pyrAA (Carbamoyl phosphate synthase pyrimidine-specific small chain) in Bacillus subtilis

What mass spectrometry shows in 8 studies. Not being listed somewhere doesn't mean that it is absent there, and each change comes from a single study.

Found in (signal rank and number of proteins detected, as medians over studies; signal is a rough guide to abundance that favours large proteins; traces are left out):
pellicle biofilm  #220 of 2500 (1 study)
cultured cells  #230 of 1700 (4 studies, 180 to 680)
spores  #890 of 1800 (1 study)

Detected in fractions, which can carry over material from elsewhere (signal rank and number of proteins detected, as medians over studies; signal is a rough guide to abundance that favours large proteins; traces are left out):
cultured cells, cytosol  #250 of 1100 (1 study)

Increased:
3% ethanol (60 min) vs untreated, in rsbRA/rsbS stop-codon strain, in Bacillus subtilis PY79 cells with stop codons in rsbRA and rsbS and deletion of other stressosome components: 4.3-fold (n=3)

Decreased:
transition phase vs late exponential phase, wild type, in Bacillus subtilis 168 cells grown in LB: 2.3-fold (n=4)
transition phase vs late exponential phase, ymcA deletion, in Bacillus subtilis 168 cells grown in LB: 1.5-fold (n=4)